**LOC100330353 – Plakophilin 3b in Danio rerio**

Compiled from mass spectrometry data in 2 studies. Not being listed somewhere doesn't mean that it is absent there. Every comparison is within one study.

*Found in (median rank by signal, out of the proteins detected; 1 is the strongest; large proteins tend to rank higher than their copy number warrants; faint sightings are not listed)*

- larval trunk — no. 1900 of 5700 (1 study)

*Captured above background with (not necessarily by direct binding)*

- ventricles of adult zebrafish hearts | fully decellularized vs native whole ventricles | 3.1× (n=3)
- ventricles of adult zebrafish hearts | half-decellularized vs native whole ventricles | 2.4× (n=3)